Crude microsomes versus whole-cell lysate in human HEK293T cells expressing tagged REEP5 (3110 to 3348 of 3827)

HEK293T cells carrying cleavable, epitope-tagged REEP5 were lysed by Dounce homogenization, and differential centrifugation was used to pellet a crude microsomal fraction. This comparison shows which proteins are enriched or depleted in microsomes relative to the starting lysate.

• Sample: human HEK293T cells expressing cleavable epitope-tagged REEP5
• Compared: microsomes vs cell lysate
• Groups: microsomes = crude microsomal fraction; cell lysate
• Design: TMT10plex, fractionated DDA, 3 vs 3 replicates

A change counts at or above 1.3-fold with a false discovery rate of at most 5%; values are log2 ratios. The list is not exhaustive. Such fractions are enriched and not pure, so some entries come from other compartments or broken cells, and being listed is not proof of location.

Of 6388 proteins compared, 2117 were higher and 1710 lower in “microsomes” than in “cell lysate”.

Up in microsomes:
WWP2 (NEDD4-like E3 ubiquitin-protein ligase WWP2) [O00308]: +0.8, 3/3 agree, q=0.002; LRRC8E (Volume-regulated anion channel subunit LRRC8E) [Q6NSJ5]: +0.8, 3/3 agree, q=0.03; GRID1 (Glutamate receptor ionotropic, delta-1) [Q9ULK0]: +0.8, 3/3 agree, q=0.003; PDSS2 (All trans-polyprenyl-diphosphate synthase PDSS2) [Q86YH6]: +0.8, 3/3 agree, q=0.04; WDR89 (WD repeat-containing protein 89) [Q96FK6]: +0.8, 3/3 agree, q=0.02; LCOR (Ligand-dependent corepressor) [Q96JN0]: +0.8, 3/3 agree, q=0.03; PSMA7 (Proteasome subunit alpha type-7) [O14818]: +0.8, 3/3 agree, q=0.003; UTP6 (U3 small nucleolar RNA-associated protein 6 homolog) [Q9NYH9]: +0.8, 3/3 agree, q=0.04; PSMB2 (Proteasome subunit beta type-2) [P49721]: +0.8, 3/3 agree, q=0.003; CENPP (Centromere protein P) [Q6IPU0]: +0.8, 3/3 agree, q=0.03; PPP1R9B (Neurabin-2) [Q96SB3]: +0.8, 3/3 agree, q=0.02; PSMB4 (Proteasome subunit beta type-4) [P28070]: +0.8, 3/3 agree, q=0.004; RNF5 (E3 ubiquitin-protein ligase RNF5) [Q99942]: +0.8, 3/3 agree, q=0.006; NEU3 (Sialidase-3) [Q9UQ49]: +0.8, 3/3 agree, q=0.04; ANKLE2 (Ankyrin repeat and LEM domain-containing protein 2) [Q86XL3]: +0.8, 3/3 agree, q=0.003; DERL1 (Derlin-1) [Q9BUN8]: +0.8, 3/3 agree, q=0.005; STMN1 (Stathmin) [P16949]: +0.8, 3/3 agree, q=0.01; BLTP1 (Bridge-like lipid transfer protein family member 1) [Q2LD37]: +0.8, 3/3 agree, q=0.01; OTULINL (Inactive ubiquitin thioesterase OTULINL) [Q9NUU6]: +0.8, 3/3 agree, q=0.01.
ARL6IP5 (PRA1 family protein 3) [O75915]: +0.8, 3/3 agree, q=0.005; FRAS1 (Extracellular matrix organizing protein FRAS1) [Q86XX4]: +0.8, 3/3 agree, q=0.002; HERC5 (E3 ISG15--protein ligase HERC5) [Q9UII4]: +0.8, 3/3 agree, q=0.02; SMPDL3B (Acid sphingomyelinase-like phosphodiesterase 3b) [Q92485]: +0.8, 3/3 agree, q=0.02; TMX4 (Thioredoxin-related transmembrane protein 4) [Q9H1E5]: +0.8, 3/3 agree, q=0.002; PRKD2 (Serine/threonine-protein kinase D2) [Q9BZL6]: +0.8, 3/3 agree, q=0.003; MINPP1 (Multiple inositol polyphosphate phosphatase 1) [Q9UNW1]: +0.8, 3/3 agree, q=0.002; IFRD1 (Interferon-related developmental regulator 1) [O00458]: +0.8, 3/3 agree, q=0.004; VMP1 (Vacuole membrane protein 1) [Q96GC9]: +0.8, 3/3 agree, q=0.004; PSMA1 (Proteasome subunit alpha type-1) [P25786]: +0.8, 3/3 agree, q=0.002; PARP16 (Protein mono-ADP-ribosyltransferase PARP16) [Q8N5Y8]: +0.8, 3/3 agree, q=0.006; STX17 (Syntaxin-17) [P56962]: +0.8, 3/3 agree, q=0.02; PSMD7 (26S proteasome non-ATPase regulatory subunit 7) [P51665]: +0.8, 3/3 agree, q=0.002; GPATCH1 (G patch domain-containing protein 1) [Q9BRR8]: +0.8, 3/3 agree, q=0.004; MIB1 (E3 ubiquitin-protein ligase MIB1) [Q86YT6]: +0.8, 3/3 agree, q=0.002; PTPRG (Receptor-type tyrosine-protein phosphatase gamma) [P23470]: +0.8, 3/3 agree, q=0.02; BCAP31 (B-cell receptor-associated protein 31) [P51572]: +0.8, 3/3 agree, q=0.04; ZNF28 (Zinc finger protein 28) [P17035]: +0.8, 3/3 agree, q=0.005; TMEM230 (Transmembrane protein 230) [Q96A57]: +0.8, 3/3 agree, q=0.004.
CNTN1 (Contactin-1) [Q12860]: +0.8, 3/3 agree, q=0.02; RPS27 (Small ribosomal subunit protein eS27) [P42677]: +0.8, 3/3 agree, q=0.009; ZNF92 (Zinc finger protein 92) [Q03936]: +0.8, 3/3 agree, q=0.003; ITPRIPL1 (Inositol 1,4,5-trisphosphate receptor-interacting protein-like 1) [Q6GPH6]: +0.8, 3/3 agree, q=0.007; BARD1 (BRCA1-associated RING domain protein 1) [Q99728]: +0.8, 3/3 agree, q=0.02; FADS1 (Acyl-CoA (8-3)-desaturase) [O60427]: +0.7, 3/3 agree, q=0.002; SLC26A11 (Sodium-independent sulfate anion transporter) [Q86WA9]: +0.7, 3/3 agree, q=0.003; STARD3 (StAR-related lipid transfer protein 3) [Q14849]: +0.7, 3/3 agree, q=0.003; ZC3H3 (Zinc finger CCCH domain-containing protein 3) [Q8IXZ2]: +0.7, 3/3 agree, q=0.02; FGFR1OP2 (FGFR1 oncogene partner 2) [Q9NVK5]: +0.7, 3/3 agree, q=0.006; PREB (Guanine nucleotide-exchange factor SEC12) [Q9HCU5]: +0.7, 3/3 agree, q=0.003; PSMB1 (Proteasome subunit beta type-1) [P20618]: +0.7, 3/3 agree, q=0.002; ZNF594 (Zinc finger protein 594) [Q96JF6]: +0.7, 3/3 agree, q=0.007; RADIL (Ras-associating and dilute domain-containing protein) [Q96JH8]: +0.7, 3/3 agree, q=0.008; FAM171A1 (Protein FAM171A1) [Q5VUB5]: +0.7, 3/3 agree, q=0.004; WDR5 (WD repeat-containing protein 5) [P61964]: +0.7, 3/3 agree, q=0.003; MOXD1 (DBH-like monooxygenase protein 1) [Q6UVY6]: +0.7, 3/3 agree, q=0.01; PRPF8 (Pre-mRNA-processing-splicing factor 8) [Q6P2Q9]: +0.7, 3/3 agree, q=0.004; ELOVL2 (Very long chain fatty acid elongase 2) [Q9NXB9]: +0.7, 3/3 agree, q=0.003.
SYNCRIP (Heterogeneous nuclear ribonucleoprotein Q) [O60506]: +0.7, 3/3 agree, q=0.01; SLC4A2 (Anion exchange protein 2) [P04920]: +0.7, 3/3 agree, q=0.008; ST7L (Suppressor of tumorigenicity 7 protein-like) [Q8TDW4]: +0.7, 3/3 agree, q=0.005; FBXO11 (F-box only protein 11) [Q86XK2]: +0.7, 3/3 agree, q=0.004; GOLPH3 (Golgi phosphoprotein 3) [Q9H4A6]: +0.7, 3/3 agree, q=0.003; PIGO (GPI ethanolamine phosphate transferase 3, catalytic subunit) [Q8TEQ8]: +0.7, 3/3 agree, q=0.008; SPNS1 (Protein spinster homolog 1) [Q9H2V7]: +0.7, 3/3 agree, q=0.002; TBC1D20 (TBC1 domain family member 20) [Q96BZ9]: +0.7, 3/3 agree, q=0.01; CEP295 (Centrosomal protein of 295 kDa) [Q9C0D2]: +0.7, 3/3 agree, q=0.005; BSDC1 (BSD domain-containing protein 1) [Q9NW68]: +0.7, 3/3 agree, q=0.003; TMEM94 (Transmembrane protein 94) [Q12767]: +0.7, 3/3 agree, q=0.05; WDR6 (tRNA (34-2'-O)-methyltransferase regulator WDR6) [Q9NNW5]: +0.7, 3/3 agree, q=0.008; NECTIN2 (Nectin-2) [Q92692]: +0.7, 3/3 agree, q=0.01; AGL (Glycogen debranching enzyme) [P35573]: +0.7, 3/3 agree, q=0.009; PLRG1 (Pleiotropic regulator 1) [O43660]: +0.7, 3/3 agree, q=0.01; ATG4B (Cysteine protease ATG4B) [Q9Y4P1]: +0.7, 3/3 agree, q=0.01; MTCL3 (Microtubule cross-linking factor 3) [Q5TF21]: +0.7, 3/3 agree, q=0.03; SLC27A6 (Long-chain fatty acid transport protein 6) [Q9Y2P4]: +0.7, 3/3 agree, q=0.007; MET (Hepatocyte growth factor receptor) [P08581]: +0.7, 3/3 agree, q=0.01.
RPS27L (Ribosomal protein eS27-like) [Q71UM5]: +0.7, 3/3 agree, q=0.01; NCBP3 (Nuclear cap-binding protein subunit 3) [Q53F19]: +0.7, 3/3 agree, q=0.02; POGLUT1 (Protein O-glucosyltransferase 1) [Q8NBL1]: +0.7, 3/3 agree, q=0.002; NOP14 (Nucleolar protein 14) [P78316]: +0.7, 3/3 agree, q=0.01; SLC27A3 (Long-chain fatty acid transport protein 3) [Q5K4L6]: +0.7, 3/3 agree, q=0.002; ANKRD27 (Ankyrin repeat domain-containing protein 27) [Q96NW4]: +0.7, 3/3 agree, q=0.005; ACSL3 (Fatty acid CoA ligase Acsl3) [O95573]: +0.7, 3/3 agree, q=0.003; TENT4B (Terminal nucleotidyltransferase 4B) [Q8NDF8]: +0.7, 3/3 agree, q=0.01; LRIG2 (Leucine-rich repeats and immunoglobulin-like domains protein 2) [O94898]: +0.7, 3/3 agree, q=0.003; PDAP1 (28 kDa heat- and acid-stable phosphoprotein) [Q13442]: +0.7, 3/3 agree, q=0.008; PLBD2 (Putative phospholipase B-like 2) [Q8NHP8]: +0.7, 3/3 agree, q=0.01; SEMA6A (Semaphorin-6A) [Q9H2E6]: +0.7, 3/3 agree, q=0.01; CCT2 (T-complex protein 1 subunit beta) [P78371]: +0.7, 3/3 agree, q=0.003; ST7 (Suppressor of tumorigenicity 7 protein) [Q9NRC1]: +0.7, 3/3 agree, q=0.008; PPM1L (Protein phosphatase 1L) [Q5SGD2]: +0.7, 3/3 agree, q=0.007; ABT1 (Activator of basal transcription 1) [Q9ULW3]: +0.7, 3/3 agree, q=0.03; ZC3HAV1 (Zinc finger CCCH-type antiviral protein 1) [Q7Z2W4]: +0.7, 3/3 agree, q=0.02; NUDT19 (Acyl-coenzyme A diphosphatase NUDT19) [A8MXV4]: +0.7, 3/3 agree, q=0.02; BRPF1 (Peregrin) [P55201]: +0.7, 3/3 agree, q=0.01.
SUN1 (SUN domain-containing protein 1) [O94901]: +0.7, 3/3 agree, q=0.02; SLC41A1 (Solute carrier family 41 member 1) [Q8IVJ1]: +0.7, 3/3 agree, q=0.006; CCT4 (T-complex protein 1 subunit delta) [P50991]: +0.7, 3/3 agree, q=0.005; CDC42BPA (Serine/threonine-protein kinase MRCK alpha) [Q5VT25]: +0.7, 3/3 agree, q=0.05; C15orf39 (Uncharacterized protein C15orf39) [Q6ZRI6]: +0.7, 3/3 agree, q=0.007; MELTF (Melanotransferrin) [P08582]: +0.7, 3/3 agree, q=0.01; PRDM10 (PR domain zinc finger protein 10) [Q9NQV6]: +0.7, 3/3 agree, q=0.004; ZNF845 (Zinc finger protein 845) [Q96IR2]: +0.7, 3/3 agree, q=0.003; CRAMP1 (Protein cramped-like) [Q96RY5]: +0.7, 3/3 agree, q=0.01; REEP6 (Receptor expression-enhancing protein 6) [Q96HR9]: +0.7, 3/3 agree, q=0.01; CTDSPL (CTD small phosphatase-like protein) [O15194]: +0.7, 3/3 agree, q=0.05; CDC5L (Cell division cycle 5-like protein) [Q99459]: +0.7, 3/3 agree, q=0.02; PIGU (GPI-anchor transamidase component PIGU) [Q9H490]: +0.7, 3/3 agree, q=0.03; HEXB (Beta-hexosaminidase subunit beta) [P07686]: +0.7, 3/3 agree, q=0.008; TMEM120A (Transmembrane protein 120A) [Q9BXJ8]: +0.7, 3/3 agree, q=0.008; EIF6 (Eukaryotic translation initiation factor 6) [P56537]: +0.7, 3/3 agree, q=0.01; NUFIP1 (FMR1-interacting protein NUFIP1) [Q9UHK0]: +0.7, 3/3 agree, q=0.02; HACL1 (2-hydroxyacyl-CoA lyase 1) [Q9UJ83]: +0.7, 3/3 agree, q=0.008; MPZL1 (Myelin protein zero-like protein 1) [O95297]: +0.7, 3/3 agree, q=0.01.
TTL (Tubulin--tyrosine ligase) [Q8NG68]: +0.7, 3/3 agree, q=0.03; PLOD3 (Multifunctional procollagen lysine hydroxylase and glycosyltransferase LH3) [O60568]: +0.7, 3/3 agree, q=0.01; SUMF2 (Inactive C-alpha-formylglycine-generating enzyme 2) [Q8NBJ7]: +0.7, 3/3 agree, q=0.007; NRP1 (Neuropilin-1) [O14786]: +0.7, 3/3 agree, q=0.03; SLC27A2 (Long-chain fatty acid transport protein 2) [O14975]: +0.7, 3/3 agree, q=0.007.

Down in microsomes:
NCK2 (Cytoplasmic protein NCK2) [O43639]: -0.4, 3/3 agree, q=0.04; PPP1R21 (Protein phosphatase 1 regulatory subunit 21) [Q6ZMI0]: -0.4, 3/3 agree, q=0.01; FANCI (Fanconi anemia group I protein) [Q9NVI1]: -0.4, 3/3 agree, q=0.03; SIPA1 (Signal-induced proliferation-associated protein 1) [Q96FS4]: -0.4, 3/3 agree, q=0.03; IPO13 (Importin-13) [O94829]: -0.4, 3/3 agree, q=0.01; CZIB (CXXC motif containing zinc binding protein) [Q9NWV4]: -0.4, 3/3 agree, q=0.02; TJP1 (Tight junction protein 1) [Q07157]: -0.4, 3/3 agree, q=0.03; SIX5 (Homeobox protein SIX5) [Q8N196]: -0.4, 3/3 agree, q=0.04; OTULIN (Ubiquitin thioesterase otulin) [Q96BN8]: -0.4, 3/3 agree, q=0.02; NELFB (Negative elongation factor B) [Q8WX92]: -0.4, 3/3 agree, q=0.006; DUSP3 (Dual specificity protein phosphatase 3) [P51452]: -0.4, 3/3 agree, q=0.02; NHERF1 (Na(+)/H(+) exchange regulatory cofactor NHE-RF1) [O14745]: -0.4, 3/3 agree, q=0.02; ARFIP1 (Arfaptin-1) [P53367]: -0.4, 3/3 agree, q=0.03; PBDC1 (Protein PBDC1) [Q9BVG4]: -0.4, 3/3 agree, q=0.01; FKBP5 (Peptidyl-prolyl cis-trans isomerase FKBP5) [Q13451]: -0.4, 3/3 agree, q=0.02; SH3D19 (SH3 domain-containing protein 19) [Q5HYK7]: -0.4, 3/3 agree, q=0.02; HDAC3 (Histone deacetylase 3) [O15379]: -0.4, 3/3 agree, q=0.02; CYRIB (CYFIP-related Rac1 interactor B) [Q9NUQ9]: -0.4, 3/3 agree, q=0.03.
NCAPD2 (Condensin complex subunit 1) [Q15021]: -0.4, 3/3 agree, q=0.02; DNAJB1 (DnaJ homolog subfamily B member 1) [P25685]: -0.4, 3/3 agree, q=0.01; AKT3 (RAC-gamma serine/threonine-protein kinase) [Q9Y243]: -0.4, 3/3 agree, q=0.03; FAM83D (Protein FAM83D) [Q9H4H8]: -0.4, 3/3 agree, q=0.01; COG6 (Conserved oligomeric Golgi complex subunit 6) [Q9Y2V7]: -0.4, 3/3 agree, q=0.01; NAA10 (N-alpha-acetyltransferase 10) [P41227]: -0.4, 3/3 agree, q=0.03; ADA (Adenosine deaminase) [P00813]: -0.4, 3/3 agree, q=0.02; KIF5C (Kinesin heavy chain isoform 5C) [O60282]: -0.4, 3/3 agree, q=0.02; CDAN1 (Codanin-1) [Q8IWY9]: -0.4, 3/3 agree, q=0.01; BAG6 (Large proline-rich protein BAG6) [P46379]: -0.4, 3/3 agree, q=0.01; KBTBD4 (Kelch repeat and BTB domain-containing protein 4) [Q9NVX7]: -0.4, 3/3 agree, q=0.02; RBM27 (RNA-binding protein 27) [Q9P2N5]: -0.4, 3/3 agree, q=0.03; KIAA0513 (Uncharacterized protein KIAA0513) [O60268]: -0.4, 3/3 agree, q=0.02; DFFA (DNA fragmentation factor subunit alpha) [O00273]: -0.4, 3/3 agree, q=0.03; NPLOC4 (Nuclear protein localization protein 4 homolog) [Q8TAT6]: -0.4, 3/3 agree, q=0.02; TBC1D10B (TBC1 domain family member 10B) [Q4KMP7]: -0.4, 3/3 agree, q=0.01; HPCAL1 (Hippocalcin-like protein 1) [P37235]: -0.4, 3/3 agree, q=0.01; NCAPD3 (Condensin-2 complex subunit D3) [P42695]: -0.4, 3/3 agree, q=0.01.
REXO1 (RNA exonuclease 1 homolog) [Q8N1G1]: -0.4, 3/3 agree, q=0.01; CENPH (Centromere protein H) [Q9H3R5]: -0.4, 3/3 agree, q=0.02; PBX2 (Pre-B-cell leukemia transcription factor 2) [P40425]: -0.4, 3/3 agree, q=0.05; EIF2D (Eukaryotic translation initiation factor 2D) [P41214]: -0.4, 3/3 agree, q=0.03; SCAPER (S phase cyclin A-associated protein in the endoplasmic reticulum) [Q9BY12]: -0.4, 3/3 agree, q=0.03; PHPT1 (14 kDa phosphohistidine phosphatase) [Q9NRX4]: -0.4, 3/3 agree, q=0.02; TRAPPC4 (Trafficking protein particle complex subunit 4) [Q9Y296]: -0.4, 3/3 agree, q=0.03; PRRC2B (Protein PRRC2B) [Q5JSZ5]: -0.4, 3/3 agree, q=0.009; ZMYM3 (Zinc finger MYM-type protein 3) [Q14202]: -0.4, 3/3 agree, q=0.03; SNX5 (Sorting nexin-5) [Q9Y5X3]: -0.4, 3/3 agree, q=0.01; LIMD1 (LIM domain-containing protein 1) [Q9UGP4]: -0.4, 3/3 agree, q=0.01; CSNK2A2 (Casein kinase II subunit alpha') [P19784]: -0.4, 3/3 agree, q=0.01; HEXIM1 (Protein HEXIM1) [O94992]: -0.4, 3/3 agree, q=0.02; PIH1D1 (PIH1 domain-containing protein 1) [Q9NWS0]: -0.4, 3/3 agree, q=0.02; PCIF1 (mRNA (2'-O-methyladenosine-N(6)-)-methyltransferase) [Q9H4Z3]: -0.4, 3/3 agree, q=0.02; MRE11 (Double-strand break repair protein MRE11) [P49959]: -0.4, 3/3 agree, q=0.01; HNRNPLL (Heterogeneous nuclear ribonucleoprotein L-like) [Q8WVV9]: -0.4, 3/3 agree, q=0.03; TAB1 (TGF-beta-activated kinase 1 and MAP3K7-binding protein 1) [Q15750]: -0.4, 3/3 agree, q=0.02.
TYMS (Thymidylate synthase) [P04818]: -0.4, 3/3 agree, q=0.05; COG2 (Conserved oligomeric Golgi complex subunit 2) [Q14746]: -0.4, 3/3 agree, q=0.03; U2AF1 (Splicing factor U2AF 35 kDa subunit) [Q01081]: -0.4, 3/3 agree, q=0.04; ALDOC (Fructose-bisphosphate aldolase C) [P09972]: -0.4, 3/3 agree, q=0.04; PAXIP1 (PAX-interacting protein 1) [Q6ZW49]: -0.4, 3/3 agree, q=0.04; MAPK7 (Mitogen-activated protein kinase 7) [Q13164]: -0.4, 3/3 agree, q=0.03; TDP2 (Tyrosyl-DNA phosphodiesterase 2) [O95551]: -0.4, 3/3 agree, q=0.03; GTF2H2 (General transcription factor IIH subunit 2) [Q13888]: -0.4, 3/3 agree, q=0.009; DDX19A (ATP-dependent RNA helicase DDX19A) [Q9NUU7]: -0.4, 3/3 agree, q=0.03; ATG2B (Autophagy-related protein 2 homolog B) [Q96BY7]: -0.4, 3/3 agree, q=0.01; SAP30BP (SAP30-binding protein) [Q9UHR5]: -0.4, 3/3 agree, q=0.01; DDX19B (ATP-dependent RNA helicase DDX19B) [Q9UMR2]: -0.4, 3/3 agree, q=0.03; CIC (Protein capicua homolog) [Q96RK0]: -0.4, 3/3 agree, q=0.02; AKAP13 (A-kinase anchor protein 13) [Q12802]: -0.4, 3/3 agree, q=0.02; CARMIL1 (F-actin-uncapping protein LRRC16A) [Q5VZK9]: -0.4, 3/3 agree, q=0.02; CEP170 (Centrosomal protein of 170 kDa) [Q5SW79]: -0.4, 3/3 agree, q=0.02; XPNPEP1 (Xaa-Pro aminopeptidase 1) [Q9NQW7]: -0.4, 3/3 agree, q=0.04; MTM1 (Myotubularin) [Q13496]: -0.4, 3/3 agree, q=0.02.
VPS52 (Vacuolar protein sorting-associated protein 52 homolog) [Q8N1B4]: -0.4, 3/3 agree, q=0.02; TTK (Dual specificity protein kinase TTK) [P33981]: -0.4, 3/3 agree, q=0.02; NUCKS1 (Nuclear ubiquitous casein and cyclin-dependent kinase substrate 1) [Q9H1E3]: -0.4, 3/3 agree, q=0.05; ESD (S-formylglutathione hydrolase) [P10768]: -0.4, 3/3 agree, q=0.03; SCAF4 (SR-related and CTD-associated factor 4) [O95104]: -0.4, 3/3 agree, q=0.01; CDYL (Chromodomain Y-like protein) [Q9Y232]: -0.4, 3/3 agree, q=0.03; UBR7 (Putative E3 ubiquitin-protein ligase UBR7) [Q8N806]: -0.4, 3/3 agree, q=0.05; RNGTT (mRNA-capping enzyme) [O60942]: -0.4, 3/3 agree, q=0.03; RAD51AP1 (RAD51-associated protein 1) [Q96B01]: -0.4, 3/3 agree, q=0.04; ERAL1 (GTPase Era, mitochondrial) [O75616]: -0.4, 3/3 agree, q=0.03; ARL3 (ADP-ribosylation factor-like protein 3) [P36405]: -0.4, 3/3 agree, q=0.02; BLVRB (Flavin reductase (NADPH)) [P30043]: -0.4, 3/3 agree, q=0.01; SMC4 (Structural maintenance of chromosomes protein 4) [Q9NTJ3]: -0.4, 3/3 agree, q=0.02; TLE4 (Transducin-like enhancer protein 4) [Q04727]: -0.4, 3/3 agree, q=0.01; CLIC4 (Chloride intracellular channel protein 4) [Q9Y696]: -0.4, 3/3 agree, q=0.02; NUDT5 (ADP-sugar pyrophosphatase) [Q9UKK9]: -0.4, 3/3 agree, q=0.009; ENO3 (Beta-enolase) [P13929]: -0.4, 3/3 agree, q=0.02; GCN1 (Stalled ribosome sensor GCN1) [Q92616]: -0.4, 3/3 agree, q=0.02.
TACC3 (Transforming acidic coiled-coil-containing protein 3) [Q9Y6A5]: -0.4, 3/3 agree, q=0.02; HERC4 (Probable E3 ubiquitin-protein ligase HERC4) [Q5GLZ8]: -0.4, 3/3 agree, q=0.02; GART (Trifunctional purine biosynthetic protein adenosine-3) [P22102]: -0.4, 3/3 agree, q=0.01; DUS3L (tRNA-dihydrouridine(47) synthase [NAD(P)(+)]-like) [Q96G46]: -0.4, 3/3 agree, q=0.01; ERCC2 (General transcription and DNA repair factor IIH helicase subunit XPD) [P18074]: -0.4, 3/3 agree, q=0.05; TBCA (Tubulin-specific chaperone A) [O75347]: -0.4, 3/3 agree, q=0.03; PLIN3 (Perilipin-3) [O60664]: -0.4, 3/3 agree, q=0.03; FOCAD (Focadhesin) [Q5VW36]: -0.4, 3/3 agree, q=0.02; PATL1 (Protein PAT1 homolog 1) [Q86TB9]: -0.4, 3/3 agree, q=0.02; EVI5 (Ecotropic viral integration site 5 protein homolog) [O60447]: -0.4, 3/3 agree, q=0.01; SEC31A (Protein transport protein Sec31A) [O94979]: -0.4, 3/3 agree, q=0.03; SCRN1 (Secernin-1) [Q12765]: -0.4, 3/3 agree, q=0.01; ARNT (Aryl hydrocarbon receptor nuclear translocator) [P27540]: -0.4, 3/3 agree, q=0.03; SEPTIN11 (Septin-11) [Q9NVA2]: -0.4, 3/3 agree, q=0.02; NAA50 (N-alpha-acetyltransferase 50) [Q9GZZ1]: -0.4, 3/3 agree, q=0.03; USO1 (General vesicular transport factor p115) [O60763]: -0.4, 3/3 agree, q=0.02; HOOK3 (Protein Hook homolog 3) [Q86VS8]: -0.4, 3/3 agree, q=0.02; CROCC (Rootletin) [Q5TZA2]: -0.4, 3/3 agree, q=0.03.
ETF1 (Eukaryotic peptide chain release factor subunit 1) [P62495]: -0.4, 3/3 agree, q=0.02; NAGK (N-acetyl-D-glucosamine kinase) [Q9UJ70]: -0.4, 3/3 agree, q=0.04; WDR13 (WD repeat-containing protein 13) [Q9H1Z4]: -0.4, 3/3 agree, q=0.02; MOB1B (MOB kinase activator 1B) [Q7L9L4]: -0.4, 3/3 agree, q=0.01; MAP9 (Microtubule-associated protein 9) [Q49MG5]: -0.4, 3/3 agree, q=0.01; THTPA (Thiamine-triphosphatase) [Q9BU02]: -0.4, 3/3 agree, q=0.04; TBCK (TBC domain-containing protein kinase-like protein) [Q8TEA7]: -0.4, 3/3 agree, q=0.03; PTRHD1 (Putative peptidyl-tRNA hydrolase PTRHD1) [Q6GMV3]: -0.4, 3/3 agree, q=0.03; NFAT5 (Nuclear factor of activated T-cells 5) [O94916]: -0.4, 3/3 agree, q=0.05; GIGYF1 (GRB10-interacting GYF protein 1) [O75420]: -0.4, 3/3 agree, q=0.05; BTBD8 (BTB/POZ domain-containing protein 8) [Q5XKL5]: -0.4, 3/3 agree, q=0.04; DDX1 (ATP-dependent RNA helicase DDX1) [Q92499]: -0.4, 3/3 agree, q=0.04.